== senX3 (Sensor-like histidine kinase SenX3) in Mycolicibacterium smegmatis ==

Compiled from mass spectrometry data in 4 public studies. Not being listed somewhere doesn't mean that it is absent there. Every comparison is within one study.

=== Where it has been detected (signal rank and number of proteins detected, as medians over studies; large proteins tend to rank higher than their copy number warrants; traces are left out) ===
cultured cells  no. 1700 of 3100 (2 studies, 960 to 2400)

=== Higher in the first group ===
heat shock 45 °C for 3 h vs 37 °C, wild type — Mycolicibacterium smegmatis MC2 155 cultures grown in 7H9 medium — 3.6-fold (n=3)
ΔaltRP deletion vs ΔaltRP complemented with the altRP operon, zinc-limited — cell lysates of Mycolicibacterium smegmatis mc2155 cultured in Sauton's medium without zinc supplementation — 2.5-fold (n=5)